== Cavia porcellus WD_REPEATS_REGION domain-containing protein (SEC31A) ==

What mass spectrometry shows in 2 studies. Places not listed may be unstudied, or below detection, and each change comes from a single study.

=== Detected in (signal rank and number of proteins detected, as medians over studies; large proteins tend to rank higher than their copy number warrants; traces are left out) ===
• sclera [no. 220 of 6100 (1 study)]
• choroid [no. 250 of 6700 (1 study)]
• retina [no. 360 of 6600 (1 study)]
• cochlea [no. 720 of 1300 (1 study)]